## MotA/TolQ/ExbB proton channel (Amuc_0548) in Akkermansia muciniphila

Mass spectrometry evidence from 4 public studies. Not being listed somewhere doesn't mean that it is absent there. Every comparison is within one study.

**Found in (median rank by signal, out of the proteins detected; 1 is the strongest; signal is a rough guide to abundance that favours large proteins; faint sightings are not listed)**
cultured cells; no. 83 of 710 (3 studies, 24 to 180)
feces (Mus musculus with Bacteroides caecimuris with Akkermansia muciniphila); no. 1100 of 3900 (1 study)

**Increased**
feces of gnotobiotic mice colonized with Bacteroides caecimuris | added Akkermansia muciniphila vs Bacteroides caecimuris alone, in control mice | quantified only in wild type, +Akkermansia (n=6)
feces of gnotobiotic mice colonized with Bacteroides caecimuris | added Akkermansia muciniphila vs Bacteroides caecimuris alone, in Hsp60-deleted mice | quantified only in Hsp60 deletion, +Akkermansia (n=6)